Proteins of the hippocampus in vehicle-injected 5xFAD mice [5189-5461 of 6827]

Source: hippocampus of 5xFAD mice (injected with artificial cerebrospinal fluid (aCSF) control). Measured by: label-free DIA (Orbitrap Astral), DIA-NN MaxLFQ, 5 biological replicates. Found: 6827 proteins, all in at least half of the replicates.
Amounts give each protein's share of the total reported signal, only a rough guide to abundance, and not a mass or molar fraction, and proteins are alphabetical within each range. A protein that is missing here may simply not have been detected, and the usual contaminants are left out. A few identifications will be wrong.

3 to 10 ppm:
Symbol,Description
4933434E20Rik,RIKEN cDNA 4933434E20 gene
Aatk,Serine/threonine-protein kinase LMTK1
Abca5,Cholesterol transporter ABCA5
Abcd4,Lysosomal cobalamin transporter ABCD4
Abi3,ABI gene family member 3
Ace2,Angiotensin-converting enzyme 2
Adcy1,Adenylate cyclase type 1
Agrn,Agrin
Akap6,A kinase (PRKA) anchor protein 6
Akt1s1,Proline-rich AKT1 substrate 1
Alg12,"Dol-P-Man:Man(7)GlcNAc(2)-PP-Dol alpha-1,6-mannosyltransferase"
Alg3,"Dol-P-Man:Man(5)GlcNAc(2)-PP-Dol alpha-1,3-mannosyltransferase"
Alpl,"Alkaline phosphatase, tissue-nonspecific isozyme"
Ankfy1,Rabankyrin-5
Ankrd13c,Ankyrin repeat domain-containing protein 13C
Aox3,Aldehyde oxidase 3
Ap4b1,AP-4 complex subunit beta-1
Arb2a,Cotranscriptional regulator ARB2A
Arg2,"Arginase-2, mitochondrial"
Arhgap12,Rho GTPase-activating protein 12
Arhgap45,Rho GTPase-activating protein 45
Armc9,LisH domain-containing protein ARMC9
Armcx2,Armadillo repeat-containing X-linked protein 2
Asb6,Ankyrin repeat and SOCS box protein 6
Astn2,Astrotactin-2
Atcay,Caytaxin
Atg5,Autophagy protein 5
Atp11a,Phospholipid-transporting ATPase IH
Atrnl1,Attractin-like protein 1
Baiap3,BAI1-associated protein 3
Bcr,Breakpoint cluster region protein
Birc6,Dual E2 ubiquitin-conjugating enzyme/E3 ubiquitin-protein ligase BIRC6
Btd,Biotinidase
C3ar1,C3a anaphylatoxin chemotactic receptor
Ca11,Carbonic anhydrase-related protein 11
Cacna1i,Voltage-dependent T-type calcium channel subunit alpha
Ccdc22,Coiled-coil domain-containing protein 22
Ccdc93,Coiled-coil domain-containing protein 93
Cd177,CD177 antigen
Cd48,CD48 antigen
Cd84,SLAM family member 5
Cdc16,Cell division cycle protein 16 homolog
Cdc27,Cell division cycle protein 27 homolog
Cep170b,Centrosomal protein of 170 kDa protein B
Chst12,Carbohydrate sulfotransferase 12
Cnbp,CCHC-type zinc finger nucleic acid binding protein
Col25a1,Collagen alpha-1(XXV) chain
Coro2b,Coronin-2B
Cpb2,Carboxypeptidase B2
Cracd,Capping protein-inhibiting regulator of actin dynamics
Crebbp,Histone lysine acetyltransferase CREBBP
Crp,C-reactive protein
Cstf2t,Cleavage stimulation factor subunit 2 tau variant
Ctnnal1,Alpha-catulin
Ctps1,CTP synthase 1
Cwf19l1,CWF19-like protein 1
D3Ertd751e,UPF0462 protein C4orf33 homolog
Dcaf7,DDB1- and CUL4-associated factor 7
Ddi2,Protein DDI1 homolog 2
Decr2,"Peroxisomal 2,4-dienoyl-CoA reductase [(3E)-enoyl-CoA-producing]"
Dgke,Diacylglycerol kinase epsilon
Dhfr,Dihydrofolate reductase
Dhrs3,Short-chain dehydrogenase/reductase 3
Dip2c,Dip2c protein
Dipk1a,Divergent protein kinase domain 1A
Dkk3,Dickkopf-related protein 3
Dnajc12,DnaJ homolog subfamily C member 12
Dnajc4,DnaJ homolog subfamily C member 4
Dnttip1,Deoxynucleotidyltransferase terminal-interacting protein 1
Dnttip2,Deoxynucleotidyltransferase terminal-interacting protein 2
Ehd2,EH domain-containing protein 2
Elp5,Elongator complex protein 5
Emc9,ER membrane protein complex subunit 9
Epha5,Ephrin type-A receptor 5
Ephx4,Epoxide hydrolase 4
Erbin,Erbin
Exoc3l4,Exocyst complex component 3-like protein 4
Faim,Fas apoptotic inhibitory molecule 1
Fam171a1,"Family with sequence similarity 171, member A1"
Fggy,FGGY carbohydrate kinase domain-containing protein
Fnbp1l,Formin-binding protein 1-like
Foxred1,FAD-dependent oxidoreductase domain-containing protein 1
Fut8,"Alpha-(1,6)-fucosyltransferase"
Gabra3,Gamma-aminobutyric acid receptor subunit alpha-3
Galnt3,Polypeptide N-acetylgalactosaminyltransferase 3
Gemin4,Gem (Nuclear organelle) associated protein 4
Gfod1,Glucose-fructose oxidoreductase domain-containing protein 1
Gmpr2,GMP reductase 2
Gnb4,Guanine nucleotide-binding protein subunit beta-4
Gpat3,Glycerol-3-phosphate acyltransferase 3
Gpkow,G-patch domain and KOW motifs-containing protein
Gpr155,Lysosomal cholesterol signaling protein
Grin2b,"Glutamate receptor ionotropic, NMDA 2B"
Grp,Gastrin-releasing peptide
Gtpbp8,GTP-binding protein 8
H2-Aa,"H-2 class II histocompatibility antigen, A-B alpha chain"
Hax1,HCLS1-associated protein X-1
Heatr3,HEAT repeat-containing protein 3
Homer1,Homer protein homolog 1
Hspg2,Basement membrane-specific heparan sulfate proteoglycan core protein
Idua,Alpha-L-iduronidase
Ifit2,Interferon-induced protein with tetratricopeptide repeats 2
Ift88,Intraflagellar transport protein 88 homolog
Igkv1-135,Immunoglobulin kappa variable 1-135
Igkv16-104,Immunoglobulin kappa variable 16-104
Igkv5-48,Immunoglobulin kappa variable 5-48
Iglon5,IgLON family member 5
Il1rapl1,Interleukin-1 receptor accessory protein-like 1
Inhca,Inhibitor of carbonic anhydrase
Ints9,Integrator complex subunit 9
Ipo8,Importin-8
Iqcb1,IQ calmodulin-binding motif-containing protein 1
Iqsec1,IQ motif and SEC7 domain-containing protein 1
Itch,E3 ubiquitin-protein ligase Itchy
Jak1,Tyrosine-protein kinase JAK1
Josd1,Josephin-1
Jup,Junction plakoglobin
Klc4,Kinesin light chain 4
Kmt2d,Histone-lysine N-methyltransferase 2D
Kpna2,Importin subunit alpha-1
Kti12,Protein KTI12 homolog
Larp1,La-related protein 1
Lix1,Protein limb expression 1 homolog
Llgl1,Lethal(2) giant larvae protein homolog 1
Lpp,Lipoma-preferred partner homolog
Lrrc8d,Volume-regulated anion channel subunit LRRC8D
Luzp1,Leucine zipper protein 1
Lyrm1,LYR motif-containing protein 1
Man1c1,"alpha-1,2-Mannosidase"
Maneal,"Glycoprotein endo-alpha-1,2-mannosidase-like protein"
Mettl27,Methyltransferase like 27
Mfsd9,Major facilitator superfamily domain-containing protein 9
Mmp8,Neutrophil collagenase
Mrpl22,Large ribosomal subunit protein uL22m
Mrpl24,Large ribosomal subunit protein uL24m
Mrpl28,Large ribosomal subunit protein bL28m
Mrpl41,Large ribosomal subunit protein mL41
Mrpl49,Large ribosomal subunit protein mL49
Mrs2,"Magnesium transporter MRS2 homolog, mitochondrial"
Mta3,Metastasis-associated protein MTA3
Mtg1,Mitochondrial ribosome-associated GTPase 1
Mtr,Methionine synthase
Mttp,Microsomal triglyceride transfer protein large subunit
Myo1e,Unconventional myosin-Ie
Nat2,Arylamine N-acetyltransferase 2
Nbeal1,Neurobeachin like 1
Ndn,Necdin
Nectin2,Nectin-2
Nfat5,Nuclear factor of activated T-cells 5
Ngb,Neuroglobin
Nid1,Nidogen-1
Ntng2,Netrin-G2
Nup42,Nucleoporin NUP42
Nyap2,Neuronal tyrosine-phosphorylated phosphoinositide-3-kinase adapter 2
Orai2,Protein orai-2
Osbpl11,Oxysterol-binding protein-related protein 11
Paat,ATPase PAAT
Pabpn1,Polyadenylate-binding protein 2
Palm3,Paralemmin-3
Parp1,Poly [ADP-ribose] polymerase 1
Parp12,Protein mono-ADP-ribosyltransferase PARP12
Parvb,Beta-parvin
Paxbp1,PAX3- and PAX7-binding protein 1
Paxx,Protein PAXX
Pcdhga5,Protocadherin gamma A5
Pdlim2,PDZ and LIM domain protein 2
Pdlim7,PDZ and LIM domain protein 7
Pgap4,GPI-N-acetylgalactosamine transferase PGAP4
Phykpl,5-phosphohydroxy-L-lysine phospho-lyase
Pign,GPI ethanolamine phosphate transferase 1
Pigw,Glucosaminyl-phosphatidylinositol-acyltransferase PIGW
Pink1,"Serine/threonine-protein kinase PINK1, mitochondrial"
Plod1,"Procollagen-lysine,2-oxoglutarate 5-dioxygenase 1"
Plpp1,Phospholipid phosphatase 1
Plrg1,Pleiotropic regulator 1
Pnma8b,PNMA family member 8B
Pnpt1,"Polyribonucleotide nucleotidyltransferase 1, mitochondrial"
Pom121,Nuclear envelope pore membrane protein POM 121
Pomp,Proteasome maturation protein
Ppp1r9a,"Protein phosphatase 1, regulatory subunit 9A"
Pqbp1,Polyglutamine-binding protein 1
Prkdc,DNA-dependent protein kinase catalytic subunit
Prorp,Mitochondrial ribonuclease P catalytic subunit
Prpf18,Pre-mRNA-splicing factor 18
Prpf31,U4/U6 small nuclear ribonucleoprotein Prp31
Prpf39,Pre-mRNA-processing factor 39
Prrc2b,Protein PRRC2B
Ptcd1,"Pentatricopeptide repeat-containing protein 1, mitochondrial"
Ptgis,Prostacyclin synthase
Ptpdc1,Protein tyrosine phosphatase domain-containing protein 1
Ptrh2,"Peptidyl-tRNA hydrolase 2, mitochondrial"
Q8BN57,Protein C3orf33 homolog
Q91WD4,UPF0415 protein C7orf25 homolog
Qtrt2,Queuine tRNA-ribosyltransferase accessory subunit 2
R3hdm1,R3H domain containing 1
Rab11fip1,Rab11 family-interacting protein 1
Rab37,"RAB37, member RAS oncogene family"
Rab43,Ras-related protein Rab-43
Rabl2,Rab-like protein 2A
Ralgapb,Ral GTPase-activating protein subunit beta
Ranbp10,Ran-binding protein 10
Ranbp2,E3 SUMO-protein ligase RanBP2
Rbl2,Retinoblastoma-like protein 2
Rbms1,"RNA-binding motif, single-stranded-interacting protein 1"
Rcor1,REST corepressor 1
Rpap1,RNA polymerase II-associated protein 1
Rps6,Small ribosomal subunit protein eS6
Rps6ka2,Ribosomal protein S6 kinase alpha-2
Rps9,Small ribosomal subunit protein uS4
S100a16,Protein S100-A16
Safb,Scaffold attachment factor B1
Serac1,Protein SERAC1
Serpina3m,Serine protease inhibitor A3M
Sfxn2,Sideroflexin-2
Shisa6,Protein shisa-6
Slc11a2,Natural resistance-associated macrophage protein 2
Slc17a5,Sialin
Slc38a10,Solute carrier family 38 member 10
Slc39a11,Zinc transporter ZIP11
Slc4a7,Sodium bicarbonate cotransporter 3
Slc67a1,Solute carrier family 22 member 18
Slco1c1,Solute carrier organic anion transporter family member 1C1
Slitrk4,SLIT and NTRK-like protein 4
Smad5,Mothers against decapentaplegic homolog 5
Smarcc1,SWI/SNF complex subunit SMARCC1
Spata2,Spermatogenesis-associated protein 2
Spred1,"Sprouty-related, EVH1 domain-containing protein 1"
Srp14,Signal recognition particle 14 kDa protein
Stk11,Serine/threonine-protein kinase STK11
Sugct,Succinyl-CoA:glutarate CoA-transferase
Sumf1,Formylglycine-generating enzyme
Syt3,Synaptotagmin-3
Tango6,Transport and Golgi organization protein 6 homolog
Tbc1d25,TBC1 domain family member 25
Tcf20,Transcription factor 20
Tcp11l2,T-complex protein 11-like protein 2
Tecpr1,Tectonin beta-propeller repeat-containing protein 1
Tenm2,Teneurin-2
Tfip11,Tuftelin-interacting protein 11
Tgfbrap1,Transforming growth factor-beta receptor-associated protein 1
Tgoln1,Trans-Golgi network integral membrane protein 1
Tk2,"Thymidine kinase 2, mitochondrial"
Tlcd3b,Ceramide synthase
Tlnrd1,Talin rod domain-containing protein 1
Tm2d3,TM2 domain-containing protein 3
Tmco6,Transmembrane and coiled-coil domain-containing protein 6
Tmem121b,Transmembrane protein 121B
Tmem179,Transmembrane protein 179
Tmem192,Transmembrane protein 192
Tmem50b,Transmembrane protein 50B
Tmem87b,Transmembrane protein 87B
Tmem94,Transmembrane protein 94
Tmppe,Transmembrane protein with metallophosphoesterase domain
Ube3b,Ubiquitin-protein ligase E3B
Uck2,Uridine-cytidine kinase 2
Ufsp2,Ufm1-specific protease 2
Unc5c,Netrin receptor UNC5C
Uqcc5,Ubiquinol-cytochrome c reductase complex assembly factor 5
Usp25,Ubiquitin carboxyl-terminal hydrolase 25
Usp39,Ubiquitin carboxyl-terminal hydrolase 39
Vgll4,Transcription cofactor vestigial-like protein 4
Vps8,Vacuolar protein sorting-associated protein 8 homolog
Washc1,WASH complex subunit 1
Wbp11,WW domain-binding protein 11
Wdr11,WD repeat-containing protein 11
Wdr12,Ribosome biogenesis protein WDR12
Xrcc1,DNA repair protein XRCC1
Xrcc5,X-ray repair cross-complementing protein 5
Ylpm1,YLP motif-containing protein 1
Zftraf1,Zinc finger TRAF-type-containing protein 1
Zfyve19,Abscission/NoCut checkpoint regulator
Znf598,E3 ubiquitin-protein ligase ZNF598
Zscan18,Zinc finger and SCAN domain containing 18